N-Acetylglutamine

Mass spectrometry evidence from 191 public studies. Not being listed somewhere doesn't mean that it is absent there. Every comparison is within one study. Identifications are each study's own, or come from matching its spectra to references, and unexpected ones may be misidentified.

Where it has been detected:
* blood plasma (Homo sapiens) — 14 studies
* liver (Mus musculus) — 13 studies
* blood serum (Mus musculus) — 13 studies
* blood serum (Homo sapiens) — 10 studies
* feces (Homo sapiens) — 9 studies
* infected red blood cells (Plasmodium falciparum with Homo sapiens) — 8 studies
* blood plasma (Mus musculus) — 7 studies
* K562 cells (Homo sapiens) — 6 studies
* urine (Homo sapiens) — 5 studies
* feces (Mus musculus) — 5 studies
* heart (Mus musculus) — 5 studies
* left ventricle (Homo sapiens) — 4 studies
* cecal contents (Mus musculus) — 4 studies
* kidney (Mus musculus) — 4 studies
* cerebrospinal fluid (Mus musculus) — 3 studies
* feces (microbial community with Homo sapiens) — 3 studies
* skeletal muscle (Bos taurus) — 2 studies
* cultured cells (Escherichia coli) — 2 studies
* liver (Homo sapiens) — 2 studies
* right ventricle (Homo sapiens) — 2 studies
* HEK293T cells (Homo sapiens) — 2 studies
* small intestine contents (Mus musculus) — 2 studies
* urine (Mus musculus) — 2 studies
* cecum (Mus musculus) — 2 studies
* CD8+ T cells (Mus musculus) — 2 studies
* retina (Mus musculus) — 2 studies
* frontal cortex (Mus musculus) — 2 studies
* hippocampus (Mus musculus) — 2 studies
* liver (Rattus norvegicus) — 2 studies
* hippocampus (Rattus norvegicus) — 2 studies
* right ventricle (Rattus norvegicus) — 2 studies
* cultured cells (Saccharomyces cerevisiae) — 2 studies
* L1 larva (Caenorhabditis elegans) — 1 study
* MDCK cells (Canis lupus familiaris) — 1 study
* mother bulb (Corydalis yanhusuo) — 1 study
* son bulb (Corydalis yanhusuo) — 1 study
* cultured cells (Cryptococcus neoformans) — 1 study
* head (Drosophila melanogaster) — 1 study
* cultured cells (Eggerthella lenta) — 1 study
* fruit (Eriobotrya japonica) — 1 study
* edible part (Fragaria x ananassa) — 1 study
* cultured cells (Fusobacterium nucleatum) — 1 study
* prostate (Homo sapiens) — 1 study
* blood serum (Homo sapiens with Plasmodium falciparum) — 1 study
* 8988T cells (Homo sapiens) — 1 study
* red blood cells (Homo sapiens) — 1 study
* xenograft tumor (Homo sapiens with Mus musculus) — 1 study
* HK-2 cells (Homo sapiens) — 1 study
* 786-O cells (Homo sapiens) — 1 study
* 786-M1A cells (Homo sapiens) — 1 study
* 786-M2A cells (Homo sapiens) — 1 study
* midbrain organoids (Homo sapiens) — 1 study
* neutrophils (Homo sapiens) — 1 study
* fallopian tube epithelial cells (Homo sapiens) — 1 study
* ovarian cancer cells (Homo sapiens) — 1 study
* colorectal cancer cells (Homo sapiens) — 1 study
* esophagus (Homo sapiens) — 1 study
* KURAMOCHI cells (Homo sapiens) — 1 study
* cerebrospinal fluid (Homo sapiens) — 1 study
* primary tumor (Homo sapiens) — 1 study
* metastatic tumor (Homo sapiens) — 1 study
* U2OS cells (Homo sapiens) — 1 study
* HT-1080 cells (Homo sapiens) — 1 study
* A549 cells (Homo sapiens) — 1 study
* MIA PaCa-2 cells (Homo sapiens) — 1 study
* CAR-T cells (Homo sapiens) — 1 study
* IMR-90 cells (Homo sapiens) — 1 study
* A-498 cells (Homo sapiens) — 1 study
* UMRC-2 cells (Homo sapiens) — 1 study
* UMRC-6 cells (Homo sapiens) — 1 study
* clear cell renal cell carcinoma (Homo sapiens) — 1 study
* kidney (Homo sapiens) — 1 study
* right atrium (Homo sapiens) — 1 study
* HEK293 cells (Homo sapiens) — 1 study
* 143B cells (Homo sapiens) — 1 study
* 143B cells (Homo sapiens with Saccharomyces cerevisiae) — 1 study
* SEM cells (Homo sapiens) — 1 study
* NALM-6 cells (Homo sapiens) — 1 study
* liver (Macaca fascicularis) — 1 study
* hepatic portal vein serum (Macaca fascicularis) — 1 study
* bone marrow (Mus musculus) — 1 study
* brain (Mus musculus) — 1 study
* hindbrain (Mus musculus) — 1 study
* cecal contents (Mus musculus with Clostridioides difficile) — 1 study
* lung (Mus musculus) — 1 study
* blood serum (Mus musculus with Bacteroides thetaiotaomicron with Collinsella aerofaciens with Eubacterium rectale with Parabacteroides distasonis with Edwardsiella tarda) — 1 study
* blood serum (Mus musculus with Bacteroides thetaiotaomicron with Collinsella aerofaciens with Eubacterium rectale with Parabacteroides distasonis with Edwardsiella tarda with Clostridium sporogenes) — 1 study
* blood serum (Mus musculus with Bacteroides thetaiotaomicron) — 1 study
* blood serum (Mus musculus with Clostridium sporogenes) — 1 study
* blood serum (Mus musculus with Anaerostipes sp.) — 1 study
* blood serum (Mus musculus with Citrobacter portucalensis) — 1 study
* urine (Mus musculus with Bacteroides thetaiotaomicron with Collinsella aerofaciens with Eubacterium rectale with Parabacteroides distasonis with Edwardsiella tarda) — 1 study
* urine (Mus musculus with Bacteroides thetaiotaomicron with Collinsella aerofaciens with Eubacterium rectale with Parabacteroides distasonis with Edwardsiella tarda with Clostridium sporogenes) — 1 study
* urine (Mus musculus with Bacteroides thetaiotaomicron) — 1 study
* urine (Mus musculus with Clostridium sporogenes) — 1 study
* urine (Mus musculus with Anaerostipes sp.) — 1 study
* urine (Mus musculus with Citrobacter portucalensis) — 1 study
* cecal contents (Mus musculus with Bacteroides thetaiotaomicron) — 1 study
* cecal contents (Mus musculus with Clostridium sporogenes) — 1 study
* feces (Mus musculus with Bacteroides thetaiotaomicron) — 1 study
* feces (Mus musculus with Clostridium sporogenes) — 1 study
* blood plasma (Mus musculus with Plasmodium chabaudi) — 1 study
* stress erythroid progenitors (Mus musculus) — 1 study
* cecum (Mus musculus with Escherichia coli) — 1 study
* hematopoietic stem and progenitor cells (Mus musculus) — 1 study
* intestinal epithelial cells (Mus musculus) — 1 study
* Fh1fl/fl cells (Mus musculus) — 1 study
* Fh1-/- cells (Mus musculus) — 1 study
* kidney epithelial cells (Mus musculus) — 1 study
* heart ventricle (Mus musculus) — 1 study
* skeletal muscle (Mus musculus) — 1 study
* subcutaneous adipose tissue (Mus musculus) — 1 study
* mesenchymal stem cells (Mus musculus) — 1 study
* spleen B cells (Mus musculus) — 1 study
* macrophages (Mus musculus) — 1 study
* cecal contents (Mus musculus with Eggerthella lenta) — 1 study
* large intestine contents (Mus musculus) — 1 study
* large intestine contents (Mus musculus with Eggerthella lenta) — 1 study
* small intestine contents (Mus musculus with Eggerthella lenta) — 1 study
* choroid plexus (Mus musculus) — 1 study
* cultured kidney cells (Mus musculus) — 1 study
* colon contents (Mus musculus) — 1 study
* HY19636 cells (Mus musculus) — 1 study
* MEL cells (Mus musculus) — 1 study
* embryonic liver (Mus musculus) — 1 study
* colon mucosa (Mus musculus) — 1 study
* cortex (Mus musculus) — 1 study
* amygdala (Mus musculus) — 1 study
* feces (Mus musculus with Limosilactobacillus reuteri) — 1 study
* bronchoalveolar lavage fluid (Mus musculus) — 1 study
* Pfa1 cells (Mus musculus) — 1 study
* cerebral cortex (Mus musculus) — 1 study
* extensor digitorum longus muscle (Mus musculus) — 1 study
* soleus muscle (Mus musculus) — 1 study
* gastrocnemius muscle (Mus musculus) — 1 study
* astrocytes (Mus musculus) — 1 study
* small cell lung cancer cells (Mus musculus) — 1 study
* rumen fluid (Ovis aries) — 1 study
* fruit (Phoenix dactylifera) — 1 study
* cultured cells (Plasmodium falciparum) — 1 study
* infected red blood cells (Plasmodium falciparum) — 1 study
* fruit (Prunus armeniaca) — 1 study
* cortex (Rattus norvegicus) — 1 study
* hypothalamus (Rattus norvegicus) — 1 study
* kidney (Rattus norvegicus) — 1 study
* adrenal gland (Rattus norvegicus) — 1 study
* colon (Rattus norvegicus) — 1 study
* spleen (Rattus norvegicus) — 1 study
* ovary (Rattus norvegicus) — 1 study
* lung (Rattus norvegicus) — 1 study
* cerebrospinal fluid (Rattus norvegicus) — 1 study
* blood plasma (Rattus norvegicus) — 1 study
* cultured cells (Trypanosoma brucei brucei) — 1 study
* tadpole (Xenopus tropicalis) — 1 study
* whole tadpole (Xenopus tropicalis) — 1 study
* cecal microbiota (microbial community) — 1 study

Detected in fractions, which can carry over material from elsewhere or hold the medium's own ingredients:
* cultured cells, culture medium (Eggerthella lenta) — 1 study
* cardiac fibroblasts, culture medium (Homo sapiens) — 1 study
* kidney interstitial fluid, interstitial fluid (Mus musculus) — 1 study
* liver interstitial fluid, interstitial fluid (Mus musculus) — 1 study
* lung interstitial fluid, interstitial fluid (Mus musculus) — 1 study
* mesenchymal stem cells, cytosol (Mus musculus) — 1 study
* mesenchymal stem cells, mitochondria (Mus musculus) — 1 study
* culture medium (Mus musculus) — 1 study
* cultured cells, culture medium (Veillonella parvula) — 1 study

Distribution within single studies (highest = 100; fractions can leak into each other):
* Mus musculus: liver 100, kidney 20, lung 5, heart 3
* Mus musculus: liver interstitial fluid interstitial fluid 100, kidney interstitial fluid interstitial fluid 28, lung interstitial fluid interstitial fluid 6, heart interstitial fluid interstitial fluid 3
* Homo sapiens: HK-2 cells 100, 786-M1A cells 20, 786-M2A cells 20, 786-O cells 19

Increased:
* A-485 vs DMSO, both with doxycycline [human A549 lung cancer cells with doxycycline-inducible NRF2 shRNA and luciferase control]: 1.6× (n=4)
* STZ plus high-fat diet (STAM) vs control at 7 weeks of age [serum of male C57BL/6 STAM-model mice at 7 weeks of age]: 1.5× (n=5)
* Clostridium sporogenes mono-colonization vs germ-free [cecal contents of adult male Swiss Webster mice]: 1.8× (n=4)
* tributyrin gavage vs mock gavage, both with ampicillin [cecum tissue of 8-week-old female C57BL/6J mice]: 2.1× (n=5)
* 15 h methionine removal vs 0 h (methionine-supplemented) [met6 knockout Saccharomyces cerevisiae CEN.PK cells]: 2× (n=3)
* 4 h after SAM withdrawal vs 0 h [SAM1 SAM2 double-knockout Saccharomyces cerevisiae cells (CEN.PK)]: 1.7× (n=3)
* 6 h after SAM withdrawal vs 0 h [SAM1 SAM2 double-knockout Saccharomyces cerevisiae cells (CEN.PK)]: 2.1× (n=3)
* 15 h after SAM withdrawal vs 0 h [SAM1 SAM2 double-knockout Saccharomyces cerevisiae cells (CEN.PK)]: 1.7× (n=3)
* 48 h vs 6 h of growth in BHI-R medium [anaerobic liquid cultures of Eggerthella lenta (cells and medium)]: 4.2× (n=3)
* 48 h vs 6 h of growth in CHG-R medium [anaerobic liquid cultures of Eggerthella lenta (cells and medium)]: 4.8× (n=3)
* 48 h vs 6 h of growth in Gifu-R medium [anaerobic liquid cultures of Eggerthella lenta (cells and medium)]: 2.7× (n=3)
* 48 h vs 6 h of growth in Mega-R medium [anaerobic liquid cultures of Eggerthella lenta (cells and medium)]: 1.9× (n=3)
* age 2 months vs birth [feces of infants and young children]: 2.1× (n=40)
* high-cellulose purified diet with 8% inulin vs low-fiber purified diet, both with anti-PD-1 [feces of female C57BL/6J mice bearing subcutaneous tumors]: 2.8× (n=6)
* Altered Schaedler flora colonization vs germ-free [feces of adult male C57BL/6 mice]: 5× (n=6)
* specific pathogen free microbiota vs germ-free [feces of adult male C57BL/6 mice]: 3.7× (n=6)
* Dars2 knockout vs control, both Dars2 fl/fl mice given tamoxifen [intestinal epithelial cells from the proximal small intestine of adult Dars2 fl/fl mice]: 42× (n=8)
* prenatal rapamycin vs vehicle in Tsc1 knockout [kidneys of newborn (P0) mice]: 3.3× (n=5)
* severe hyperglycemia (streptozotocin diabetes, standard insulin) vs non-diabetic control [kidney cortex of male Sprague Dawley rats]: 2× (n=12)
* 100 nM vs 2000 nM folic acid, both with vehicle [mouse erythroleukemia (MEL) cells]: 2.2× (n=4)
* prostate cancer vs benign adjacent tissue [prostate tissue from prostate cancer patients vs benign prostate tissue adjacent to prostate cancer from patients]: 2× (n=46)
* inosine and uridine vs vehicle [human SEM leukemia cells]: 1.9× (n=3)
* pasture-finished vs grain-finished [cooked pectoralis profundus muscle of Black Angus cattle]: 1.5× (n=18)
* human IMPDH2 S160del vs wild-type human IMPDH2 overexpression [whole stage 41 Xenopus tropicalis tadpoles]: 1.6× (n=5)

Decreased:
* 786-M1A ccRCC cells vs HK2 renal epithelial cells [human 786-M1A clear cell renal carcinoma metastatic cells cultured in Plasmax with 2.5% FBS vs human HK2 renal proximal tubule epithelial cells cultured in Plasmax with 2.5% FBS]: 3.5× (n=12)
* 786-M2A ccRCC cells vs HK2 renal epithelial cells [human 786-M2A clear cell renal carcinoma metastatic cells cultured in Plasmax with 2.5% FBS vs human HK2 renal proximal tubule epithelial cells cultured in Plasmax with 2.5% FBS]: 3.9× (n=12)
* 786-O ccRCC cells vs HK2 renal epithelial cells [human 786-O clear cell renal carcinoma cells cultured in Plasmax with 2.5% FBS vs human HK2 renal proximal tubule epithelial cells cultured in Plasmax with 2.5% FBS]: 3.8× (n=12)
* low-dose glucagon infusion 71 h vs before infusion [blood plasma of healthy adults with overweight or obesity]: 1.8× (n=11)
* high-dose glucagon infusion 71 h vs before infusion [blood plasma of healthy adults with overweight or obesity]: 2.4× (n=10)
* high-dose glucagon vs placebo, both at 71 h of infusion [blood plasma of healthy adults with overweight or obesity]: 1.9× (n=10)
* high-fat diet for 10 weeks vs chow diet, both in adult mice [blood plasma of male C57BL/6 mice]: 2.2× (n=10)
* high-fat diet vs chow diet [cardiac puncture plasma of male C57BL/6J mice]: 1.8× (n=8)
* high-fat diet vs chow diet [portal vein plasma of male C57BL/6J mice]: 1.9× (n=8)
* antibiotic cocktail vs normal drinking water, both exposed to air [serum of adult male C57BL/6J mice]: 2.3× (n=7)
* 24 h fasted vs fed, both saline-treated [serum of adult male mice]: 1.6× (n=4)
* G6pd knockout vs G6pd control [activated splenic naive CD8+ T cells from male C57BL/6J mice, cultured with anti-CD3, anti-CD28 and IL-2 for 24 h]: 2.7× (n=3)
* Pgd knockout vs Pgd flox/flox control [activated splenic CD8+ T cells from mice, cultured 24 h with anti-CD3, anti-CD28 and IL-2]: 3× (n=3)
* 30 h after C. difficile challenge vs before challenge [cecal content of cefoperazone-treated adult C57BL/6 mice]: 5× (n=7)
* conventional microbiota vs germ-free [cecal contents of adult male Swiss Webster mice]: 21× (n=3)
* high dose tempol vs control [gut microbiota isolated from the cecal contents of 6-week-old male C57BL/6J mice, incubated in vitro under anaerobic conditions]: 28× (n=6)
* embryonic (E14.5) CSF vs adult female CSF, both fresh [fresh cerebrospinal fluid of CD-1 mice vs fresh cerebrospinal fluid of adult CD-1 mice]: 38× (n=4)
* embryonic (E14.5) CSF vs adult male CSF, both fresh [fresh cerebrospinal fluid of CD-1 mice vs fresh cerebrospinal fluid of adult CD-1 mice]: 35× (n=4)
* embryonic (E14.5) CSF vs adult female CSF, both frozen [frozen cerebrospinal fluid of CD-1 mice vs frozen cerebrospinal fluid of adult CD-1 mice]: 26× (n=4)
* embryonic (E14.5) CSF vs adult male CSF, both frozen [frozen cerebrospinal fluid of CD-1 mice vs frozen cerebrospinal fluid of adult CD-1 mice]: 33× (n=4)
* 20 mM phosphate vs low phosphate, both iron-replete, 6 h [Cryptococcus neoformans H99 cells grown in liquid culture]: 4.1× (n=4)
* amoxicillin vs vehicle [luminal contents of the distal small intestine of C57BL/6 mice]: 3.7× (n=6)
* CHCHD10 S55L mutant vs wild type at 125 days [heart tissue of mice]: 2× (n=6)
* CHCHD10 S55L mutant vs wild type at 225 days [heart tissue of mice]: 1.6× (n=5)
* Flag-hSPAR overexpression vs empty vector [human HEK293T cells]: 1.7× (n=3)
* P. falciparum-infected vs uninfected red blood cells, both untreated [magnetically purified Plasmodium falciparum 3D7 trophozoite-infected human red blood cells vs uninfected human red blood cells]: 2.5× (n=3, technical repeats)
* AZD0156 (10x IC50, 2.5 h) vs no drug [magnetically purified Plasmodium falciparum 3D7-infected red blood cells]: 1.6× (n=3)
* 100 nM folic acid vs 2,000 nM folic acid (6 days) [human K562 cells cultured in RPMI]: 2× (n=4)
* 100 nM folic acid for 4 days vs 2,000 nM folic acid [human K562 cells]: 2× (n=4)
* 100 nM folic acid for 8 days vs 2,000 nM folic acid [human K562 cells]: 3.1× (n=3)
* nephron progenitor Tsc1 knockout vs wild type, both vehicle [kidneys of newborn (P0) mice]: 3.8× (n=7)
* cecal ligation and puncture sepsis (24 h) vs sham, both given 12C-serine [kidney of adult mice]: 1.9× (n=4)
* Fh1 knockout vs Fh1 floxed, both with Cas9 only [Fh1 floxed mouse kidney epithelial cells expressing Cas9]: 4.4× (n=3)
* chronic 10% CCl4 vs olive oil control [liver of mice]: 1.9× (n=6)
* acute 1% CCl4 vs olive oil control [liver of mice]: 2.1× (n=6)
* acute 5% CCl4 vs olive oil control [liver of mice]: 2.2× (n=6)
* 100 nM folic acid for 2 days vs 2,000 nM folic acid [mouse erythroleukemia (MEL) cells in culture]: 2.7× (n=4)
* 100 nM folic acid for 4 days vs 2,000 nM folic acid [mouse erythroleukemia (MEL) cells in culture]: 2.6× (n=4)
* metastatic fibrolamellar carcinoma vs adjacent non-malignant liver [tumor tissue from people with fibrolamellar carcinoma vs liver tissue from people]: 3.3× (n=6)
* maturity period vs expansion period [mother bulbs of field-grown Corydalis yanhusuo]: 2.8× (n=3)
* BCS copper chelation (6-8 days) vs vehicle [human NALM6 B-cell acute lymphoblastic leukemia cells]: 1.5× (n=3)
* primary fibrolamellar carcinoma vs adjacent non-malignant liver [tumor tissue from people with fibrolamellar carcinoma vs liver tissue from people]: 3.6× (n=6)
* maturity period vs expansion period [son bulbs of field-grown Corydalis yanhusuo]: 9× (n=3)
* six-member bacterial community vs germ-free [urine of adult male Swiss Webster mice]: 2.9× (n=3)
* Clostridium sporogenes mono-colonization vs germ-free [urine of adult male Swiss Webster mice]: 4.5× (n=3)

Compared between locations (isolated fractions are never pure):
* kidney vs liver [Mus musculus]: 7.9× lower (n=3)
* kidney vs heart [Mus musculus]: 4.2× higher (n=8)
* kidney vs heart interstitial fluid [Mus musculus interstitial fluid]: 6.8× higher (n=8)
* liver vs heart [Mus musculus]: 25× higher (n=8)
* liver vs heart interstitial fluid [Mus musculus interstitial fluid]: 23× higher (n=8)
* lung vs heart [Mus musculus]: 1.6× higher (n=7)
* lung vs heart interstitial fluid [Mus musculus interstitial fluid]: 2.7× higher (n=8)
* son bulb vs mother bulb, expansion period [Corydalis yanhusuo]: 2.2× higher (n=3)